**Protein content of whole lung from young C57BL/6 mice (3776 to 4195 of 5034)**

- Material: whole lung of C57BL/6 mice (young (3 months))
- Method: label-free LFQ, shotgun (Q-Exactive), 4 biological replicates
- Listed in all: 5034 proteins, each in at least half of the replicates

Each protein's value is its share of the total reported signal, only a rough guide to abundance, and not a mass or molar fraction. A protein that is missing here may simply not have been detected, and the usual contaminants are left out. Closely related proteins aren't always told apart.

| Symbol | Protein name | Share (ppm) |
| --- | --- | --- |
| Yy1 | Transcriptional repressor protein YY1 | 5 |
| Gtf3c2 | General transcription factor 3C polypeptide 2 | 5 |
| Clec1a | C-type lectin domain family 1 member A | 5 |
| Anks1a | Ankyrin repeat and SAM domain-containing protein 1A | 5 |
| Emc8 | ER membrane protein complex subunit 8 | 5 |
| Dtd2 | D-aminoacyl-tRNA deacylase 2 | 5 |
| Commd1 | COMM domain-containing protein 1 | 5 |
| Sdc4 | Syndecan-4 | 5 |
| Eva1b | Protein eva-1 homolog B | 5 |
| Rab9a | Ras-related protein Rab-9A | 5 |
| Kyat1 | Kynurenine--oxoglutarate transaminase 1 | 5 |
| Tex10 | Testis-expressed protein 10 | 5 |
| Ints10 | Integrator complex subunit 10 | 5 |
| Vps4a | Vacuolar protein sorting-associated protein 4A | 5 |
| Timm10 | Mitochondrial import inner membrane translocase subunit Tim10 | 5 |
| Ing5 | Inhibitor of growth protein 5 | 5 |
| Cdk5rap3 | CDK5 regulatory subunit-associated protein 3 | 5 |
| Hspa13 | Heat shock 70 kDa protein 13 | 5 |
| Nenf | Neudesin | 5 |
| Cert1 | Ceramide transfer protein | 5 |
| Myom3 | Myomesin-3 | 5 |
| Rab22a | Ras-related protein Rab-22A | 4.9 |
| Mical2 | [F-actin]-monooxygenase MICAL2 | 4.9 |
| Erich3 | Glutamate rich 3 | 4.9 |
| Sec16a | Protein transport protein Sec16A | 4.9 |
| Letmd1 | LETM1 domain-containing protein 1 | 4.9 |
| Map2k3 | Dual specificity mitogen-activated protein kinase kinase 3 | 4.9 |
| Nfu1 | NFU1 iron-sulfur cluster scaffold homolog, mitochondrial | 4.9 |
| Chmp2b | Charged multivesicular body protein 2b | 4.9 |
| Rab11fip5 | Rab11 family-interacting protein 5 | 4.9 |
| Man2c1 | Alpha-mannosidase 2C1 | 4.9 |
| Gas7 | Growth arrest-specific protein 7 | 4.9 |
| Akr1c13 | Aldo-keto reductase family 1 member C13 | 4.9 |
| P01666 | Ig kappa chain V-III region PC 7183 | 4.9 |
| Psmf1 | Proteasome inhibitor PI31 subunit | 4.9 |
| Abca1 | Phospholipid-transporting ATPase ABCA1 | 4.9 |
| Egflam | Pikachurin | 4.9 |
| Tacc2 | Transforming acidic coiled-coil-containing protein 2 | 4.9 |
| Pdcl3 | Phosducin-like protein 3 | 4.9 |
| Necap2 | Adaptin ear-binding coat-associated protein 2 | 4.9 |
| Aldh1a2 | Retinal dehydrogenase 2 | 4.9 |
| Hexim1 | Protein HEXIM1 | 4.9 |
| Trappc13 | Trafficking protein particle complex subunit 13 | 4.9 |
| Wnt4 | Protein Wnt-4 | 4.8 |
| Higd1a | HIG1 domain family member 1A, mitochondrial | 4.8 |
| Slc1a3 | Excitatory amino acid transporter 1 | 4.8 |
| Srgap2 | SLIT-ROBO Rho GTPase-activating protein 2 | 4.8 |
| Cnpy4 | Protein canopy homolog 4 | 4.8 |
| Lyplal1 | Lysophospholipase-like protein 1 | 4.8 |
| Chil4 | Chitinase-like protein 4 | 4.8 |
| Pin1 | Peptidyl-prolyl cis-trans isomerase NIMA-interacting 1 | 4.8 |
| Nudt9 | ADP-ribose pyrophosphatase, mitochondrial | 4.8 |
| Smc6 | Structural maintenance of chromosomes protein 6 | 4.8 |
| Gcsh | Glycine cleavage system H protein, mitochondrial | 4.8 |
| Tmem14c | Transmembrane protein 14C | 4.8 |
| Nbeal1 | Neurobeachin like 1 | 4.8 |
| Nf2 | Merlin | 4.8 |
| Pofut2 | GDP-fucose protein O-fucosyltransferase 2 | 4.7 |
| Pphln1 | Periphilin-1 | 4.7 |
| Stk25 | Serine/threonine-protein kinase 25 | 4.7 |
| Ago1 | Protein argonaute-1 | 4.7 |
| Relch | RAB11-binding protein RELCH | 4.7 |
| Rgs10 | Regulator of G-protein signaling 10 | 4.7 |
| Rgcc | Regulator of cell cycle RGCC | 4.7 |
| Steep1 | STING ER exit protein | 4.7 |
| Osgep | tRNA N6-adenosine threonylcarbamoyltransferase | 4.7 |
| Jund | Transcription factor JunD | 4.7 |
| Pcif1 | mRNA (2'-O-methyladenosine-N(6)-)-methyltransferase | 4.7 |
| Ube3a | Ubiquitin-protein ligase E3A | 4.7 |
| Fndc3a | Fibronectin type-III domain-containing protein 3A | 4.7 |
| Trp53i11 | Tumor protein p53-inducible protein 11 | 4.7 |
| Gnl3 | Guanine nucleotide-binding protein-like 3 | 4.7 |
| Cntln | Centlein | 4.7 |
| Arhgef16 | Rho guanine nucleotide exchange factor 16 | 4.7 |
| Ccdc9 | Coiled-coil domain-containing protein 9 | 4.7 |
| Igf2r | Cation-independent mannose-6-phosphate receptor | 4.7 |
| Ppp2r1b | Serine/threonine-protein phosphatase 2A 65 kDa regulatory subunit A beta isoform | 4.7 |
| 9930111J21Rik1 | RIKEN cDNA 9930111J21 gene 1 | 4.7 |
| Dyrk1a | Dual specificity tyrosine-phosphorylation-regulated kinase 1A | 4.7 |
| Mad2l1 | Mitotic spindle assembly checkpoint protein MAD2A | 4.7 |
| Arl6 | ADP-ribosylation factor-like protein 6 | 4.7 |
| Manba | Beta-mannosidase | 4.7 |
| Fibp | Acidic fibroblast growth factor intracellular-binding protein | 4.7 |
| Eml4 | Echinoderm microtubule-associated protein-like 4 | 4.7 |
| Stbd1 | Starch-binding domain-containing protein 1 | 4.7 |
| Vps52 | Vacuolar protein sorting-associated protein 52 homolog | 4.7 |
| Mmp8 | Neutrophil collagenase | 4.6 |
| Zpr1 | Zinc finger protein ZPR1 | 4.6 |
| Ccdc34 | Coiled-coil domain-containing protein 34 | 4.6 |
| Entpd5 | Ectonucleoside triphosphate diphosphohydrolase 5 | 4.6 |
| Atg16l1 | Autophagy-related protein 16-1 | 4.6 |
| Nemf | Ribosome quality control complex subunit NEMF | 4.6 |
| Chid1 | Chitinase domain-containing protein 1 | 4.6 |
| Dcp1a | mRNA-decapping enzyme 1A | 4.6 |
| Acsm1 | Acyl-coenzyme A synthetase ACSM1, mitochondrial | 4.6 |
| Pter | N-acetyltaurine hydrolase | 4.6 |
| Mphosph10 | U3 small nucleolar ribonucleoprotein protein MPP10 | 4.6 |
| Calcoco1 | Calcium-binding and coiled-coil domain-containing protein 1 | 4.6 |
| Suds3 | Sin3 histone deacetylase corepressor complex component SDS3 | 4.6 |
| Tbk1 | Serine/threonine-protein kinase TBK1 | 4.6 |
| Trappc12 | Trafficking protein particle complex subunit 12 | 4.6 |
| Ect2l | Epithelial cell transforming sequence 2 oncogene-like | 4.6 |
| Sms | Spermine synthase | 4.6 |
| Faah | Fatty-acid amide hydrolase 1 | 4.6 |
| Setd7 | Histone-lysine N-methyltransferase SETD7 | 4.6 |
| Dhx38 | Pre-mRNA-splicing factor ATP-dependent RNA helicase PRP16 | 4.5 |
| Phc2 | Polyhomeotic-like protein 2 | 4.5 |
| Gde1 | Glycerophosphodiester phosphodiesterase 1 | 4.5 |
| Casz1 | Zinc finger protein castor homolog 1 | 4.5 |
| Pcyt2 | Ethanolamine-phosphate cytidylyltransferase | 4.5 |
| Gsta1/Gsta2 | Glutathione S-transferase A1 | 4.5 |
| Kdm5a | Lysine-specific demethylase 5A | 4.5 |
| Stam2 | Signal transducing adapter molecule 2 | 4.5 |
| Aifm2 | Ferroptosis suppressor protein 1 | 4.5 |
| Ropn1l | Ropporin-1-like protein | 4.5 |
| Rab6b | Ras-related protein Rab-6B | 4.5 |
| 1810009A15Rik | Uncharacterized protein C11orf98 homolog | 4.5 |
| Aida | Axin interactor, dorsalization-associated protein | 4.5 |
| Clpx | ATP-dependent clpX-like chaperone, mitochondrial | 4.4 |
| Nif3l1 | NIF3-like protein 1 | 4.4 |
| Serpinf1 | Pigment epithelium-derived factor | 4.4 |
| Washc4 | WASH complex subunit 4 | 4.4 |
| Crebbp | Histone lysine acetyltransferase CREBBP | 4.4 |
| Nol7 | U3 small nucleolar RNA-associated protein NOL7 | 4.4 |
| Zfp512b | Zinc finger protein 512B | 4.4 |
| Dennd10 | DENN domain-containing protein 10 | 4.4 |
| Rin3 | Ras and Rab interactor 3 | 4.4 |
| Mapk12 | Mitogen-activated protein kinase 12 | 4.4 |
| Cdc42se2 | CDC42 small effector protein 2 | 4.4 |
| Pld3 | 5'-3' exonuclease PLD3 | 4.4 |
| Apoc3 | Apolipoprotein C-III | 4.4 |
| Kat6a | Histone acetyltransferase KAT6A | 4.4 |
| Uap1 | UDP-N-acetylhexosamine pyrophosphorylase | 4.4 |
| Rbpj | Recombining binding protein suppressor of hairless | 4.4 |
| Cdh2 | Cadherin-2 | 4.4 |
| Itgal | Integrin alpha-L | 4.4 |
| Armc8 | Armadillo repeat-containing protein 8 | 4.4 |
| Pnpo | Pyridoxine-5'-phosphate oxidase | 4.4 |
| Ethe1 | Persulfide dioxygenase ETHE1, mitochondrial | 4.4 |
| Med14 | Mediator of RNA polymerase II transcription subunit 14 | 4.4 |
| Rrp1b | Ribosomal RNA processing protein 1 homolog B | 4.4 |
| Fahd1 | Oxaloacetate tautomerase FAHD1, mitochondrial | 4.4 |
| Tmem263 | Transmembrane protein 263 | 4.4 |
| Crtap | Cartilage-associated protein | 4.4 |
| Cep290 | Centrosomal protein of 290 kDa | 4.4 |
| Dcun1d1 | DCN1-like protein 1 | 4.3 |
| Tmed5 | Transmembrane emp24 domain-containing protein 5 | 4.3 |
| Prkce | Protein kinase C epsilon type | 4.3 |
| Inhca | Inhibitor of carbonic anhydrase | 4.3 |
| Dnajb2 | DnaJ homolog subfamily B member 2 | 4.3 |
| Cwc15 | Spliceosome-associated protein CWC15 homolog | 4.3 |
| Vps50 | Syndetin | 4.3 |
| Ddx27 | Probable ATP-dependent RNA helicase DDX27 | 4.3 |
| Gapvd1 | GTPase-activating protein and VPS9 domain-containing protein 1 | 4.3 |
| Smarcc1 | SWI/SNF complex subunit SMARCC1 | 4.3 |
| Plekha5 | Pleckstrin homology domain containing, family A member 5 | 4.3 |
| Igkv10-96 | Ig kappa chain V-V region HP 123E6 | 4.3 |
| Acad10 | Acyl-CoA dehydrogenase family member 10 | 4.3 |
| Pam | Peptidyl-glycine alpha-amidating monooxygenase | 4.3 |
| Asap2 | Arf-GAP with SH3 domain, ANK repeat and PH domain-containing protein 2 | 4.3 |
| Prcp | Lysosomal Pro-X carboxypeptidase | 4.3 |
| Fyb1 | FYN-binding protein 1 | 4.3 |
| Rnf114 | E3 ubiquitin-protein ligase RNF114 | 4.3 |
| Psat1 | Phosphoserine aminotransferase | 4.3 |
| Baz1a | Bromodomain adjacent to zinc finger domain protein 1A | 4.3 |
| Diablo | Diablo IAP-binding mitochondrial protein | 4.3 |
| Tbp/Tbpl2 | TATA-box-binding protein | 4.3 |
| Synpo2l | Synaptopodin 2-like protein | 4.2 |
| Npc1 | NPC intracellular cholesterol transporter 1 | 4.2 |
| Mrtfb | Myocardin-related transcription factor B | 4.2 |
| Ptprg | Protein-tyrosine-phosphatase | 4.2 |
| Rnf181 | E3 ubiquitin-protein ligase RNF181 | 4.2 |
| Commd7 | COMM domain-containing protein 7 | 4.2 |
| Poglut1 | Protein O-glucosyltransferase 1 | 4.2 |
| Coq8a | Atypical kinase COQ8A, mitochondrial | 4.2 |
| Pcgf2 | Polycomb group RING finger protein 2 | 4.2 |
| Arsb | Arylsulfatase B | 4.2 |
| Ppox | Protoporphyrinogen oxidase | 4.2 |
| Vps13a | Intermembrane lipid transfer protein VPS13A | 4.2 |
| Carm1 | Histone-arginine methyltransferase CARM1 | 4.2 |
| Cybc1 | Cytochrome b-245 chaperone 1 | 4.2 |
| Morf4l1 | Mortality factor 4-like protein 1 | 4.2 |
| Mix23 | Protein MIX23 | 4.2 |
| Mdc1 | Mediator of DNA damage checkpoint protein 1 | 4.2 |
| Sccpdh | Saccharopine dehydrogenase-like oxidoreductase | 4.2 |
| Selenoo | Protein adenylyltransferase SelO, mitochondrial | 4.2 |
| Washc5 | WASH complex subunit 5 | 4.2 |
| Commd4 | COMM domain-containing protein 4 | 4.2 |
| Mta3 | Metastasis-associated protein MTA3 | 4.2 |
| Top2a | DNA topoisomerase 2-alpha | 4.2 |
| Stau1 | Double-stranded RNA-binding protein Staufen homolog 1 | 4.2 |
| Ift22 | Intraflagellar transport protein 22 homolog | 4.2 |
| Stx2 | Syntaxin-2 | 4.2 |
| Ramp2 | Receptor activity-modifying protein 2 | 4.2 |
| Rab34 | Ras-related protein Rab-34 | 4.2 |
| Kat8 | Histone acetyltransferase KAT8 | 4.2 |
| Ep400 | E1A-binding protein p400 | 4.2 |
| Arhgap18 | Rho GTPase-activating protein 18 | 4.2 |
| Nfia | Nuclear factor 1 | 4.2 |
| Nadk2 | NAD kinase 2, mitochondrial | 4.2 |
| Ccdc77 | Coiled-coil domain-containing protein 77 | 4.2 |
| Pak1ip1 | p21-activated protein kinase-interacting protein 1 | 4.1 |
| Wapl | Wings apart-like protein homolog | 4.1 |
| Jpt2 | Jupiter microtubule associated homolog 2 | 4.1 |
| Ube2g2 | Ubiquitin-conjugating enzyme E2 G2 | 4.1 |
| Mrps27 | Small ribosomal subunit protein mS27 | 4.1 |
| Cnot10 | CCR4-NOT transcription complex subunit 10 | 4.1 |
| Srpk1 | SRSF protein kinase 1 | 4.1 |
| Ndufaf4 | NADH dehydrogenase [ubiquinone] 1 alpha subcomplex assembly factor 4 | 4.1 |
| Tekt2 | Tektin-2 | 4.1 |
| Mrpl1 | Large ribosomal subunit protein uL1m | 4.1 |
| Pum3 | Pumilio homolog 3 | 4.1 |
| Hint3 | Adenosine 5'-monophosphoramidase HINT3 | 4.1 |
| Amotl1 | Angiomotin-like protein 1 | 4.1 |
| Snap47 | Synaptosomal-associated protein 47 | 4.1 |
| Rexo2 | Oligoribonuclease, mitochondrial | 4.1 |
| Angpt2 | Angiopoietin-2 | 4.1 |
| Zc3h4 | Zinc finger CCCH domain-containing protein 4 | 4.1 |
| Ccdc9b | Coiled-coil domain-containing protein 9B | 4.1 |
| Fdxr | NADPH:adrenodoxin oxidoreductase, mitochondrial | 4.1 |
| Tacstd2 | Tumor-associated calcium signal transducer 2 | 4.1 |
| Commd8 | COMM domain-containing protein 8 | 4.1 |
| Dnase1l1 | Deoxyribonuclease-1-like 1 | 4.1 |
| Tanc1 | Protein TANC1 | 4.1 |
| Glt28d2 | UDP-N-acetylglucosamine transferase subunit ALG13 | 4.1 |
| Utp6 | U3 small nucleolar RNA-associated protein 6 homolog | 4.1 |
| Surf6 | Surfeit locus protein 6 | 4.1 |
| Q922M7 | Ashwin | 4.1 |
| Mrc2 | C-type mannose receptor 2 | 4.1 |
| Angptl2 | Angiopoietin-related protein 2 | 4 |
| Hvcn1 | Voltage-gated hydrogen channel 1 | 4 |
| Cilp | Cartilage intermediate layer protein 1 | 4 |
| Rfc2 | Replication factor C subunit 2 | 4 |
| Srp19 | Signal recognition particle 19 kDa protein | 4 |
| Mon2 | Protein MON2 homolog | 4 |
| Suz12 | Polycomb protein Suz12 | 4 |
| Tbcel | Tubulin-specific chaperone cofactor E-like protein | 4 |
| Bpifa1 | BPI fold-containing family A member 1 | 4 |
| Gm45808 | Predicted gene 45808 | 4 |
| Rnaset2 | Ribonuclease T2 | 4 |
| Zfp384 | Zinc finger protein 384 | 4 |
| Shroom2 | Protein Shroom2 | 4 |
| Lims2 | LIM and senescent cell antigen-like-containing domain protein 2 | 4 |
| Ikbkb | Inhibitor of nuclear factor kappa-B kinase subunit beta | 4 |
| Mpi | Mannose-6-phosphate isomerase | 4 |
| Igfbp6 | Insulin-like growth factor-binding protein 6 | 4 |
| Znf687 | Zinc finger protein 687 | 4 |
| Bmpr2 | Bone morphogenetic protein receptor type-2 | 4 |
| Mmp19 | Matrix metalloproteinase-19 | 4 |
| Xpo7 | Exportin-7 | 4 |
| Papss1 | Bifunctional 3'-phosphoadenosine 5'-phosphosulfate synthase 1 | 4 |
| Nudt2 | Bis(5'-nucleosyl)-tetraphosphatase [asymmetrical] | 4 |
| Nudcd1 | NudC domain-containing protein 1 | 3.9 |
| Ilvbl | 2-hydroxyacyl-CoA lyase 2 | 3.9 |
| Bet1 | BET1 homolog | 3.9 |
| Lpgat1 | Acyl-CoA:lysophosphatidylglycerol acyltransferase 1 | 3.9 |
| Reep3 | Receptor expression-enhancing protein 3 | 3.9 |
| Pglyrp1 | Peptidoglycan recognition protein 1 | 3.9 |
| Paxip1 | PAX-interacting protein 1 | 3.9 |
| Ccdc39 | Coiled-coil domain-containing protein 39 | 3.9 |
| Kif13a | Kinesin-like protein KIF13A | 3.9 |
| Adissp | Adipose-secreted signaling protein | 3.9 |
| Dhx16 | Pre-mRNA-splicing factor ATP-dependent RNA helicase DHX16 | 3.9 |
| Cebpz | CCAAT/enhancer-binding protein zeta | 3.9 |
| Senp3 | Sentrin-specific protease 3 | 3.9 |
| Cdc23 | Cell division cycle protein 23 homolog | 3.9 |
| Ttc1 | Tetratricopeptide repeat protein 1 | 3.9 |
| Clptm1 | Putative lipid scramblase CLPTM1 | 3.9 |
| Hscb | Iron-sulfur cluster co-chaperone protein HscB | 3.9 |
| Vps18 | Vacuolar protein sorting-associated protein 18 homolog | 3.9 |
| Ldlrap1 | Low density lipoprotein receptor adapter protein 1 | 3.9 |
| Dnm3 | Dynamin-3 | 3.9 |
| Lipa | Lysosomal acid lipase/cholesteryl ester hydrolase | 3.9 |
| Bccip | BRCA2 and CDKN1A-interacting protein | 3.9 |
| Hypk | Huntingtin-interacting protein K | 3.9 |
| Pip4k2b | Phosphatidylinositol 5-phosphate 4-kinase type-2 beta | 3.9 |
| Nasp | Nuclear autoantigenic sperm protein | 3.9 |
| Vill | Villin-like protein | 3.9 |
| Tsr2 | Pre-rRNA-processing protein TSR2 homolog | 3.8 |
| Ptpra | Receptor-type tyrosine-protein phosphatase alpha | 3.8 |
| Sh3bp1 | SH3 domain-binding protein 1 | 3.8 |
| Eloa | Elongin-A | 3.8 |
| Jpt1 | Jupiter microtubule associated homolog 1 | 3.8 |
| Pik3c3 | Phosphatidylinositol 3-kinase catalytic subunit type 3 | 3.8 |
| Lgalsl | Galectin-related protein | 3.8 |
| Brpf1 | Peregrin | 3.8 |
| Adhfe1 | Hydroxyacid-oxoacid transhydrogenase, mitochondrial | 3.8 |
| Dcaf7 | DDB1- and CUL4-associated factor 7 | 3.8 |
| Asns | Asparagine synthetase [glutamine-hydrolyzing] | 3.8 |
| Cisd3 | CDGSH iron-sulfur domain-containing protein 3, mitochondrial | 3.8 |
| Rreb1 | Ras-responsive element-binding protein 1 | 3.8 |
| Afg2a | ATPase family gene 2 protein homolog A | 3.8 |
| Cxcl12 | Stromal cell-derived factor 1 | 3.8 |
| Rbm12 | RNA-binding protein 12 | 3.8 |
| Nelfb | Negative elongation factor B | 3.8 |
| Alox15 | Polyunsaturated fatty acid lipoxygenase ALOX15 | 3.8 |
| Gba1 | Lysosomal acid glucosylceramidase | 3.8 |
| Tmem63b | Mechanosensitive cation channel TMEM63B | 3.8 |
| Rbm27 | RNA-binding protein 27 | 3.8 |
| Naaa | N-acylethanolamine-hydrolyzing acid amidase | 3.8 |
| Snx7 | Sorting nexin-7 | 3.8 |
| Las1l | Ribosomal biogenesis protein LAS1L | 3.8 |
| Cox4i2 | Cytochrome c oxidase subunit 4 isoform 2, mitochondrial | 3.8 |
| Emg1 | Ribosomal RNA small subunit methyltransferase NEP1 | 3.8 |
| Atp7a | Copper-transporting ATPase 1 | 3.8 |
| Cap2 | Adenylyl cyclase-associated protein 2 | 3.8 |
| Morc3 | MORC family CW-type zinc finger protein 3 | 3.8 |
| Tm9sf4 | Transmembrane 9 superfamily member 4 | 3.8 |
| Znfx1 | NFX1-type zinc finger-containing protein 1 | 3.7 |
| Nudt16l1 | Tudor-interacting repair regulator protein | 3.7 |
| Tsc2 | Tuberin | 3.7 |
| Cyp27a1 | Sterol 26-hydroxylase, mitochondrial | 3.7 |
| Pdlim4 | PDZ and LIM domain protein 4 | 3.7 |
| Tnfsf10 | Tumor necrosis factor ligand superfamily member 10 | 3.7 |
| C2cd2 | C2 domain-containing protein 2 | 3.7 |
| Utp4 | U3 small nucleolar RNA-associated protein 4 homolog | 3.7 |
| Serpind1 | Heparin cofactor 2 | 3.7 |
| Nbas | Neuroblastoma amplified sequence | 3.7 |
| Gucy1a2 | Guanylate cyclase soluble subunit alpha-2 | 3.7 |
| Pitpnc1 | Cytoplasmic phosphatidylinositol transfer protein 1 | 3.7 |
| Ccny | Cyclin-Y | 3.7 |
| Wrnip1 | ATPase WRNIP1 | 3.7 |
| Ston2 | Stonin-2 | 3.7 |
| Tjp3 | Tight junction protein ZO-3 | 3.7 |
| Arhgap21 | Rho GTPase-activating protein 21 | 3.7 |
| Serpinb8 | Serpin B8 | 3.7 |
| Rap2c | Ras-related protein Rap-2c | 3.7 |
| Commd5 | COMM domain-containing protein 5 | 3.7 |
| Top3b | DNA topoisomerase 3-beta-1 | 3.7 |
| Phf20l1 | PHD finger protein 20-like protein 1 | 3.7 |
| Agpat5 | 1-acyl-sn-glycerol-3-phosphate acyltransferase epsilon | 3.7 |
| Gas8 | Dynein regulatory complex subunit 4 | 3.7 |
| Napsa | Napsin-A | 3.7 |
| Lcmt1 | Leucine carboxyl methyltransferase 1 | 3.7 |
| Clcc1 | Chloride channel CLIC-like protein 1 | 3.7 |
| Fhip2a | FHF complex subunit HOOK interacting protein 2A | 3.7 |
| Timm21 | Mitochondrial import inner membrane translocase subunit Tim21 | 3.7 |
| Rsph14 | Radial spoke head 14 homolog | 3.7 |
| Ociad2 | OCIA domain-containing protein 2 | 3.7 |
| Gab1 | GRB2-associated-binding protein 1 | 3.6 |
| Ebna1bp2 | Probable rRNA-processing protein EBP2 | 3.6 |
| Cdk4 | Cyclin-dependent kinase 4 | 3.6 |
| Gas6 | Growth arrest-specific protein 6 | 3.6 |
| Hdhd3 | Haloacid dehalogenase-like hydrolase domain-containing protein 3 | 3.6 |
| Tmem209 | Transmembrane protein 209 | 3.6 |
| Cdkn1b | Cyclin-dependent kinase inhibitor 1B | 3.6 |
| Gmpr2 | GMP reductase 2 | 3.6 |
| Cluh | Clustered mitochondria protein homolog | 3.6 |
| Hspb6 | Heat shock protein beta-6 | 3.6 |
| Pdzd8 | PDZ domain-containing protein 8 | 3.6 |
| Ano1 | Anoctamin-1 | 3.6 |
| Vps33b | Vacuolar protein sorting-associated protein 33B | 3.6 |
| Degs1 | Sphingolipid delta(4)-desaturase DES1 | 3.6 |
| Lbp | Lipopolysaccharide-binding protein | 3.6 |
| Mob4 | MOB-like protein phocein | 3.6 |
| Arhgap23 | Rho GTPase-activating protein 23 | 3.6 |
| Abhd16a | Phosphatidylserine lipase ABHD16A | 3.6 |
| Nol9 | Polynucleotide 5'-hydroxyl-kinase NOL9 | 3.6 |
| Cox7a2l | Cytochrome c oxidase subunit 7A2-like, mitochondrial | 3.6 |
| Mill2 | MHC class I-like protein MILL2 | 3.6 |
| Stim2 | Stromal interaction molecule 2 | 3.6 |
| Brd1 | Bromodomain-containing protein 1 | 3.6 |
| Dctn5 | Dynactin subunit 5 | 3.6 |
| Rab3gap1 | Rab3 GTPase-activating protein catalytic subunit | 3.6 |
| Tmco1 | Calcium load-activated calcium channel | 3.5 |
| Ncor1 | Nuclear receptor corepressor 1 | 3.5 |
| Cyp2a5/Cyp2a4 | Cytochrome P450 2A5 | 3.5 |
| Fadd | FAS-associated death domain protein | 3.5 |
| Mrps15 | Small ribosomal subunit protein uS15m | 3.5 |
| Ppp2r5c | Serine/threonine-protein phosphatase 2A 56 kDa regulatory subunit gamma isoform | 3.5 |
| Thap11 | THAP domain-containing protein 11 | 3.5 |
| Nr2c2 | Nuclear receptor subfamily 2 group C member 2 | 3.5 |
| Setd2 | Histone-lysine N-methyltransferase SETD2 | 3.5 |
| Kif1c | Kinesin-like protein KIF1C | 3.5 |
| Zw10 | Centromere/kinetochore protein zw10 homolog | 3.5 |
| Larp1 | La-related protein 1 | 3.5 |
| Ate1 | Arginyl-tRNA--protein transferase 1 | 3.5 |
| Crot | Peroxisomal carnitine O-octanoyltransferase | 3.5 |
| Lhpp | Phospholysine phosphohistidine inorganic pyrophosphate phosphatase | 3.5 |
| Wdr6 | tRNA (34-2'-O)-methyltransferase regulator WDR6 | 3.5 |
| Nudt16 | U8 snoRNA-decapping enzyme | 3.5 |
| Prph | Peripherin | 3.5 |
| Slc16a1 | Monocarboxylate transporter 1 | 3.5 |
| Sh3pxd2a | SH3 and PX domain-containing protein 2A | 3.5 |
| Tdrd3 | Tudor domain-containing protein 3 | 3.5 |
| Ptpn9 | Tyrosine-protein phosphatase non-receptor type 9 | 3.5 |
| Dnah1 | Dynein axonemal heavy chain 1 | 3.5 |
| Phf14 | PHD finger protein 14 | 3.5 |
| Prmt5 | Protein arginine N-methyltransferase 5 | 3.5 |
| Dgkz | Diacylglycerol kinase zeta | 3.5 |
| Ift172 | Intraflagellar transport protein 172 homolog | 3.5 |
| Isg20l2 | Interferon-stimulated 20 kDa exonuclease-like 2 | 3.4 |
| Smdt1 | Essential MCU regulator, mitochondrial | 3.4 |
| Ascc3 | Activating signal cointegrator 1 complex subunit 3 | 3.4 |
| Ccdc124 | Coiled-coil domain-containing protein 124 | 3.4 |
| Pef1 | Peflin | 3.4 |
| Exosc1 | Exosome complex component CSL4 | 3.4 |
| Ankib1 | Ankyrin repeat and IBR domain-containing protein 1 | 3.4 |
| Mrpl11 | Large ribosomal subunit protein uL11m | 3.4 |
| Pde8a | High affinity cAMP-specific and IBMX-insensitive 3',5'-cyclic phosphodiesterase 8A | 3.4 |
| Klc4 | Kinesin light chain 4 | 3.4 |
| Crym | Ketimine reductase mu-crystallin | 3.4 |
| Nphp4 | Nephrocystin-4 | 3.4 |
| Ccnk | Cyclin-K | 3.4 |
| Vps51 | Vacuolar protein sorting-associated protein 51 homolog | 3.4 |
| Sap30bp | SAP30-binding protein | 3.4 |
| Wtip | Wilms tumor protein 1-interacting protein | 3.4 |
| Flvcr2 | Choline/ethanolamine transporter FLVCR2 | 3.4 |
| Sec61b | Protein transport protein Sec61 subunit beta | 3.4 |
| St3gal6 | Type 2 lactosamine alpha-2,3-sialyltransferase | 3.4 |
| Pkp3 | Plakophilin-3 | 3.4 |
| Arid4a | AT-rich interactive domain-containing protein 4A | 3.4 |
| Trim33 | E3 ubiquitin-protein ligase TRIM33 | 3.4 |
| Atad2b | ATPase family, AAA domain containing 2B | 3.4 |
| Nme5 | Nucleoside diphosphate kinase homolog 5 | 3.4 |
| Farp2 | FERM, ARHGEF and pleckstrin domain-containing protein 2 | 3.4 |
| Ctdspl | CTD small phosphatase-like protein | 3.4 |
| Vezf1 | Vascular endothelial zinc finger 1 | 3.4 |
| Polr1d | DNA-directed RNA polymerases I and III subunit RPAC2 | 3.4 |
| Zfr | Zinc finger RNA-binding protein | 3.4 |